NCU08009, DNA replication licensing factor MCM3 in Neurospora crassa

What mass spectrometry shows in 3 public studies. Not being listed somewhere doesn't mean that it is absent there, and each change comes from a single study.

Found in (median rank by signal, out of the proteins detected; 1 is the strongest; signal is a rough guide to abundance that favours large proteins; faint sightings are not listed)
  mycelium: no. 1200 of 3600 (1 study)
  cultured cells: no. 1700 of 3200 (2 studies, 1300 to 2100)
  conidia: no. 2100 of 3600 (1 study)